Chlamydomonas reinhardtii Coatomer subunit beta' (CHLRE_02g118500v5)

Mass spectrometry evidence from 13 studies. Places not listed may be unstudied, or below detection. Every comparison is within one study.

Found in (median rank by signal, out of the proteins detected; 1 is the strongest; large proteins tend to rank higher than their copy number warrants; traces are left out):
- cultured cells: no. 770 of 2600 (11 studies, middle half 490 to 910)

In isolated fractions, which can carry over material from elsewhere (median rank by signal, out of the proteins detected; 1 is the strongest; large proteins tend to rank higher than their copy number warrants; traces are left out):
- cultured cells, membranes: no. 310 of 1800 (1 study)
- cultured cells, thylakoids: no. 470 of 2200 (1 study)